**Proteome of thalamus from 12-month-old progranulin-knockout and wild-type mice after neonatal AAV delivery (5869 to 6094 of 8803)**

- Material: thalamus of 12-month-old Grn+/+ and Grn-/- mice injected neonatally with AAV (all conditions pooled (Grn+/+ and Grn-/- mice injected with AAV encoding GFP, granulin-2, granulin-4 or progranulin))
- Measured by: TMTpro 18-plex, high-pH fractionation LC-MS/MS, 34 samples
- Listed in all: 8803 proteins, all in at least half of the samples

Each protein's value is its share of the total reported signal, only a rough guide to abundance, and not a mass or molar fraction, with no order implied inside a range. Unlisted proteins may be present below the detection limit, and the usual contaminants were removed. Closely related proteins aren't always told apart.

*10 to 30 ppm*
- RIKEN cDNA 5330417C22 gene (5330417C22Rik) [A0A0A0MQC6]
- Alpha/beta hydrolase domain-containing protein 17C (Abhd17c) [Q8VCV1]
- Acetyl-CoA acetyltransferase, cytosolic (Acat2) [Q8CAY6]
- Allograft inflammatory factor 1-like (Aif1l) [Q9EQX4]
- Ferroptosis suppressor protein 1 (Aifm2) [Q8BUE4]
- Retinal dehydrogenase 2 (Aldh1a2) [Q62148]
- Glyco_trans_2-like domain-containing protein (Alg5) [Q9CTE8]
- Alpha-1,2-mannosyltransferase ALG9 (Alg9) [Q8VDI9]
- Anoctamin-6 (Ano6) [Q6P9J9]
- Adenine nucleotide translocase lysine N-methyltransferase (Antkmt) [Q501J2]
- AP-5 complex subunit zeta-1 (Ap5z1) [Q3U829]
- ADP-ribosylation factor 2 (Arf2) [Q8BSL7]
- Rho GTPase-activating protein 27 (Arhgap27) [A2AB59]
- Rho guanine nucleotide exchange factor (GEF) 26 (Arhgef26) [D3YYY8]
- cAMP-regulated phosphoprotein 19 (Arpp19) [E9Q827]
- BBSome complex member BBS1 (Bbs1) [Q3V3N7]
- BolA-like protein 3 (Bola3) [E9Q705]
- BLOC-1-related complex subunit 7 (Borcs7) [Q9CRC6]
- Bromodomain-containing protein 4 (Brd4) [Q9ESU6]
- Ribosome biogenesis protein BRX1 homolog (Brix1) [Q9DCA5]
- BTB (POZ) domain containing 1 (Btbd1) [Q5M8N6]
- Voltage-dependent calcium channel gamma-3 subunit (Cacng3) [Q9JJV5]
- Capping protein, Arp2/3 and myosin-I linker protein 3 (Carmil3) [Q3UFQ8]
- Carnosine synthase 1 (Carns1) [E9PX09]
- Caveolin-2 (Cav2) [D3Z147]
- Tetraspanin (Cd63) [Q8BT06]
- Macrosialin (Cd68) [P31996]
- Cyclin-dependent kinase 2-associated protein 1 (Cdk2ap1) [F2Z4B3]
- Neuronal acetylcholine receptor subunit beta-2 (Chrnb2) [Q9ERK7]
- Chloride intracellular channel protein 5 (Clic5) [Q8BXK9]
- Procollagen galactosyltransferase 1 (Colgalt1) [Q8K297]
- Beta-catenin-interacting protein 1 (Ctnnbip1) [Q9JJN6]
- Cytoplasmic tRNA 2-thiolation protein 1 (Ctu1) [Q99J10]
- mRNA-decapping enzyme 1A (Dcp1a) [Q91YD3]
- ATP-dependent RNA helicase DDX24 (Ddx24) [A0A1Y7VKX7]
- Probable ATP-dependent RNA helicase DDX47 (Ddx47) [F6QKD2]
- Protein DENND6B (Dennd6b) [Q9D9V7]
- Derlin (Derl1) [Q3UGB8]
- Desumoylating isopeptidase 1 (Desi1) [Q9CQT7]
- Distal membrane-arm assembly complex protein 1 (Dmac1) [Q9CQ00]
- Dedicator of cytokinesis protein 2 (Dock2) [Q8C3J5]
- Diphthine methyltransferase (Dph7) [Q9CYU6]
- Endothelin-converting enzyme 1 (Ece1) [Q4PZA2]
- Endothelin-converting enzyme 2 (Ece2) [E9Q1S5]
- Eukaryotic translation initiation factor 1A, X-chromosomal (Eif1ax) [Q8BMJ3]
- Eukaryotic translation initiation factor 4E-binding protein 2 (Eif4ebp2) [P70445]
- EMI domain-containing protein (Emilin2) [Q3TDB5]
- Eml5 protein (Eml5) [B2RY88]
- Cytosolic endo-beta-N-acetylglucosaminidase (Engase) [Q8BX80]
- Exosome complex component RRP4 (Exosc2) [Q8VBV3]
- Exostoses (Multiple)-like 3 (Extl3) [Q6P1H4]
- Fatty acid desaturase 6 (Fads6) [Q80UG1]
- Actin-associated protein FAM107A (Fam107a) [Q78TU8]
- Protein Noxp20 (Fam114a1) [Q9D281]
- Cotranscriptional regulator FAM172A (Fam172a) [E9QMA2]
- Protein FAM49B (Fam49b) [A0A2I3BQK1]
- FAT atypical cadherin 1 (Fat1) [A0A1L1SQU7]
- Fibroblast growth factor receptor (Fgfr3) [F6TK14]
- Forkhead box protein K1 (Foxk1) [P42128]
- Friend virus susceptibility protein 1 (Fv1) [P70213]
- Galanin peptides (Gal) [P47212]
- Guanylate-binding protein 3 (Gbp3) [Q61107]
- GRIP and coiled-coil domain-containing protein 1 (Gcc1) [Q9D4H2]
- Glycerophosphodiester phosphodiesterase domain-containing protein 5 (Gdpd5) [Q640M6]
- Golgi-associated plant pathogenesis-related protein 1 (Glipr2) [Q9CYL5]
- Predicted gene 45785 (Gm45785) [A0A1B0GT05]
- Glypican-6 (Gpc6) [Q8R3X6]
- Uracil nucleotide/cysteinyl leukotriene receptor (Gpr17) [Q6NS65]
- Glutamate receptor ionotropic, kainate 3 (Grik3) [B1AS29]
- PTB domain-containing engulfment adapter protein 1 (Gulp1) [E0CXC5]
- MHC class I antigen (H2-D1) [W5XQG0]
- Histone acetyltransferase type B catalytic subunit (Hat1) [Q8BY71]
- Histone deacetylase (Hdac9) [A0A1B0GT67]
- Protein HEXIM1 (Hexim1) [Q8R409]
- Histone PARylation factor 1 (Hpf1) [Q8CFE2]
- Intraflagellar transport protein 88 homolog (Ift88) [Q61371]
- Interleukin-18 (Il18) [P70380]
- Importin-13 (Ipo13) [Q8K0C1]
- Iron-responsive element-binding protein 2 (Ireb2) [Q811J3]
- Ubiquitin-like protein ISG15 (Isg15) [Q64339]
- Josephin-2 (Josd2) [D3YTZ7]
- KN motif and ankyrin repeat domain-containing protein 3 (Kank3) [Q9Z1P7]
- Voltage-gated potassium channel KCNC4 (Kcnc4) [Q8R1C0]
- Kv channel-interacting protein 1 (Kcnip1) [Q3YAB5]
- Lysine-specific demethylase 3B (Kdm3b) [Q6ZPY7]
- MKIAA0706 protein (Kif1c) [Q6A011]
- Kelch domain-containing protein 2 (Klhdc2) [Q4G5Y1]
- LanC-like protein 3 (Lancl3) [Q8CD19]
- BPL/LPL catalytic domain-containing protein (Lipt1) [Q8C894]
- Lipase maturation factor 1 (Lmf1) [Q3U3R4]
- Lysophosphatidic acid receptor 1 (Lpar1) [P61793]
- Phosphatidate phosphatase LPIN1 (Lpin1) [Q91ZP3]
- Leucine-rich repeat-containing protein 4C (Lrrc4c) [Q8C031]
- Gm88 protein (Lrrc73) [B2RWC4]
- U6 snRNA-associated Sm-like protein LSm3 (Lsm3) [P62311]
- Lymphocyte antigen 6E (Ly6e) [A0A087WNT2]
- Macoilin (Maco1) [Q7TQE6]
- Melanoma antigen, family E, 2 (Magee2) [Q52KG3]
- Mannosyl-oligosaccharide 1,2-alpha-mannosidase IB (Man1a2) [P39098]
- Mitogen-activated protein kinase kinase kinase 13 (Map3k13) [Q1HKZ5]
- Calcium uniporter regulatory subunit MCUb, mitochondrial (Mcub) [Q810S1]
- MTOR-associated protein MEAK7 (Meak7) [Q8K0P3]
- Mediator of RNA polymerase II transcription subunit 23 (Med23) [Q80YQ2]
- Myocyte-specific enhancer factor 2D (Mef2d) [E9Q5E0]
- Multiple epidermal growth factor-like domains protein 10 (Megf10) [Q6DIB5]
- Multiple epidermal growth factor-like domains protein 8 (Megf8) [P60882]
- MKIAA0743 protein (mKIAA0743) [Q6ZQ56]
- Large ribosomal subunit protein uL18m (Mrpl18) [Q9CQL5]
- Large ribosomal subunit protein bL27m (Mrpl27) [Q99N92]
- 39S ribosomal protein L30, mitochondrial (Mrpl30) [A0A0A6YXW4]
- Nuclear autoantigenic sperm protein (Nasp) [B1AU76]
- Probable N-acetyltransferase 14 (Nat14) [Q8BVG8]
- Nat2 protein (Nat2) [Q921E5]
- Nuclear receptor corepressor 1 (Ncor1) [Q5RIM6]
- HDAg domain-containing protein (Nelfa) [Q3UK41]
- Nlgn1 protein (Nlgn1) [Q4KMN5]
- Nicotinamide/nicotinic acid mononucleotide adenylyltransferase 3 (Nmnat3) [Q99JR6]
- Uridine diphosphate glucose pyrophosphatase NUDT14 (Nudt14) [Q9D142]
- Nuclear valosin-containing protein-like (Nvl) [Q9DBY8]
- Neuronal tyrosine-phosphorylated phosphoinositide-3-kinase adapter 2 (Nyap2) [A0A0R4J1X0]
- Oxysterol-binding protein (Osbpl11) [G5E8A0]
- Polyadenylate-binding protein-interacting protein 2B (Paip2b) [Q91W45]
- Phosphodiesterase (Pde7b) [E9PW23]
- PDZ and LIM domain protein 2 (Pdlim2) [Q8R1G6]
- Pescadillo homolog (Pes1) [Q9EQ61]
- Lysine-specific demethylase PHF2 (Phf2) [Q9WTU0]
- Phospholipid scramblase 3 (Plscr3) [Q9JIZ9]
- Podocalyxin-like protein 2 (Podxl2) [Q8CAE9]
- Protein phosphatase Mn(2+)-dependent 1K (Ppm1k) [Q8BXN7]
- Protein phosphatase 1 regulatory inhibitor subunit 16B (Ppp1r16b) [Q8VHQ3]
- Protein arginine N-methyltransferase 9 (Prmt9) [Q3U3W5]
- PX domain-containing protein kinase-like protein (Pxk) [Q8BX57]
- Gag protein (Q6YIY0)
- Glutamine-rich protein 1 (Qrich1) [G3X8R5]
- Ras-specific guanine nucleotide-releasing factor RalGPS1 (Ralgps1) [A2AR50]
- Ran-binding protein 10 (Ranbp10) [A0A0R4J0G4]
- Ribonucleoprotein PTB-binding 1 (Raver1) [Q9CW46]
- RNA-binding protein 12B-A (Rbm12b1) [Q80YR9]
- Uncharacterized protein (Rc3h1) [Q3UT88]
- GTP-binding protein (Rem2) [E9Q4D5]
- Ral guanine nucleotide dissociation stimulator-like 2 (Rgl2) [Q61193]
- Rhomboid domain-containing protein 2 (Rhbdd2) [Q8VEK2]
- Rhpn2 protein (Rhpn2) [Q497Z4]
- Likely orthologue of H. sapiens chromosome 6 open reading frame 32 (C6orf32) (Ripor2) [A6PW28]
- E3 ubiquitin ligase Rnf121 (Rnf121) [Q8R1Z9]
- E3 ubiquitin-protein ligase RNF213 (Rnf213) [A0A171EBL2]
- Replication protein A2 (Rpa2) [Q99KL9]
- Small ribosomal subunit protein uS14 (Rps29) [P62274]
- Ribosomal RNA processing protein 1 homolog A (Rrp1) [P56183]
- Cxx1c protein (Rtl8c) [Q9D6I0]
- Secretory carrier-associated membrane protein 2 (Scamp2) [Q9ERN0]
- Secretory carrier-associated membrane protein 4 (Scamp4) [Q9JKV5]
- Succinate dehydrogenase assembly factor 3, mitochondrial (Sdhaf3) [Q8BQU3]
- Thioredoxin reductase-like selenoprotein T (Selenot) [P62342]
- Selenoprotein W (Selenow) [P63300]
- ULP_PROTEASE domain-containing protein (Senp8) [Q3UWN3]
- Secretion-regulating guanine nucleotide exchange factor (Sergef) [Q80YD6]
- Serpin B8 (Serpinb8) [O08800]
- MKIAA4158 protein (Sez6) [Q5DTK7]
- Sideroflexin-4 (Sfxn4) [Q925N1]
- Synaptic vesicular amine transporter (Slc18a2) [Q8BRU6]
- Solute carrier family 18 (Vesicular monoamine), member 3 (Slc18a3) [Q3TYJ1]
- Slc24a4 protein (Slc24a4) [B2RQI4]
- Mitochondrial basic amino acids transporter (Slc25a29) [Q8BL03]
- Solute carrier family 25, member 32 (Slc25a32) [Q8K0B7]
- Solute carrier family 37 (glucose-6-phosphate transporter), member 4 (Slc37a4) [A0A1L1SUI3]
- Sodium-coupled neutral amino acid symporter 2 (Slc38a2) [Q8CFE6]
- Anion exchange protein (Slc4a7) [D3Y273]
- Transporter (Slc6a2) [Q8R2I2]
- Sodium- and chloride-dependent taurine transporter (Slc6a6) [O35316]
- Mothers against decapentaplegic homolog 5 (Smad5) [P97454]
- Nonsense-mediated mRNA decay factor SMG5 (Smg5) [Q6ZPY2]
- Nonsense-mediated mRNA decay factor SMG9 (Smg9) [Q9DB90]
- SPRY domain-containing 3 (Spryd3) [E9Q9B3]
- Aminotran_1_2 domain-containing protein (Sptlc1) [Q3TTW4]
- RNA polymerase II subunit A C-terminal domain phosphatase SSU72 (Ssu72) [Q9CY97]
- Lactosylceramide alpha-2,3-sialyltransferase (St3gal5) [O88829]
- SH3 and cysteine-rich domain-containing protein 2 (Stac2) [Q8R1B0]
- Serine/threonine-protein kinase 11-interacting protein (Stk11ip) [Q3TAA7]
- Surfeit locus protein 4 (Surf4) [Q64310]
- Surfeit locus protein 6 (Surf6) [P70279]
- Synaptotagmin-9 (Syt9) [Q9R0N9]
- SUZ domain-containing protein 1 (Szrd1) [A2AA85]
- KICSTOR complex protein SZT2 (Szt2) [A2A9C3]
- T cell activation inhibitor, mitochondrial (Tcaim) [G3X983]
- Testis development-related protein (Tdrp) [Q8C5P7]
- Telomeric repeat-binding factor 2-interacting protein 1 (Terf2ip) [Q91VL8]
- Calcineurin B homologous protein 3 (Tesc) [Q9JKL5]
- Uncharacterized protein (Thbs1) [Q3TR40]
- Mitochondrial import inner membrane translocase subunit Tim23 (Timm23) [Q9WTQ8]
- Ceramide synthase (Tlcd3b) [Q7TNV1]
- Talin rod domain-containing protein 1 (Tlnrd1) [Q9ERE8]
- Transmembrane emp24 domain-containing protein 5 (Tmed5) [Q9CXE7]
- Transmembrane protein 120A (Tmem120a) [Q8C1E7]
- Transmembrane protein 151A (Tmem151a) [Q6GQT5]
- Protein kish-A (Tmem167a) [Q9CR64]
- Transmembrane protein 192 (Tmem192) [Q9CXT7]
- Transmembrane protein 223 (Tmem223) [Q9CQE2]
- Protein O-mannosyl-transferase TMEM260 (Tmem260) [Q8BMD6]
- Transmembrane protein 41B (Tmem41b) [Q8K1A5]
- Protein O-mannosyl-transferase TMTC3 (Tmtc3) [Q8BRH0]
- Mitochondrial import receptor subunit TOM20 homolog (Tomm20) [Q9DCC8]
- Torsin-1A-interacting protein 2 (Tor1aip2) [Q8BYU6]
- Tubulin polyglutamylase complex subunit 1 (Tpgs1) [Q99MS8]
- TRMT1-like protein (Trmt1l) [A0A0R4J0U8]
- Tro protein (Tro) [Q6DIC6]
- Tetraspanin-14 (Tspan14) [Q8QZY6]
- Tubulin polyglutamylase TTLL7 (Ttll7) [E9PWB8]
- Gamma-tubulin complex component 6 (Tubgcp6) [E9Q6P4]
- Ubiquitin-associated protein 1 (Ubap1) [Q8BH48]
- Ubiquitin-conjugating enzyme E2 Q2 (Ube2q2) [Q8K2Z8]
- Ubiquitin carboxyl-terminal hydrolase 12 (Usp12) [Q9D9M2]
- Ubiquitin carboxyl-terminal hydrolase 34 (Usp34) [Q6ZQ93]
- Vesicle-associated membrane protein 3 (Vamp3) [P63024]
- VPS9 domain-containing protein 1 (Vps9d1) [Q8C190]
- WD repeat domain phosphoinositide-interacting protein 1 (Wipi1) [Q8R3E3]
- Protein YIF1B (Yif1b) [Q9CX30]
- YOD1 OTU deubiquitinating enzyme 1 homologue (S. cerevisiae) (Yod1) [A4FTZ0]
- Zinc finger and BTB domain-containing protein 7A (Zbtb7a) [O88939]
- AN1-type zinc finger protein 1 (Zfand1) [Q8BFR6]
- Zfp365 protein (Zfp365) [B2RXU5]
- Zinc finger MIZ domain-containing protein 2 (Zmiz2) [Q8CIE2]
- Zinc finger MYND domain-containing protein 11 (Zmynd11) [Q8BJZ0]
- Zinc finger protein 428 (Znf428) [Q8C1M2]
- Cytoplasmic 60S subunit biogenesis factor ZNF622 (Znf622) [Q91VY9]
- Protein ZNRD2 (Znrd2) [P56873]